# CAP2 Adenylyl cyclase-associated protein, Equus caballus [A0A5F5PW32]

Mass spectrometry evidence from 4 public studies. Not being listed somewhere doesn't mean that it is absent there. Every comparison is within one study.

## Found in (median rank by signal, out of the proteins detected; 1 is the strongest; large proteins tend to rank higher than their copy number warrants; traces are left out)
- right ventricle  rank 790 of 4600 (1 study)
- right atrium  rank 980 of 3900 (2 studies, 740 to 1200)
- left ventricle  rank 970 of 3600 (2 studies, 760 to 1200)
- left atrium  rank 1300 of 3100 (3 studies, 620 to 1500)
- myofibroblasts  rank 1700 of 3200 (1 study)